**Chlorocebus sabaeus GPI, Glucose-6-phosphate isomerase**

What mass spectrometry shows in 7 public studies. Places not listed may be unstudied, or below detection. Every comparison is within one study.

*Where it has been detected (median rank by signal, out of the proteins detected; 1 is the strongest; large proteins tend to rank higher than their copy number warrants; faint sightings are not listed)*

- Vero E6 cells (Chlorocebus sabaeus with Severe acute respiratory syndrome coronavirus 2)	no. 68 of 2900 (6 studies, 32 to 160)
- Vero E6 cells	no. 96 of 5100 (2 studies, 24 to 170)
- COS-7 cells	no. 320 of 7900 (1 study)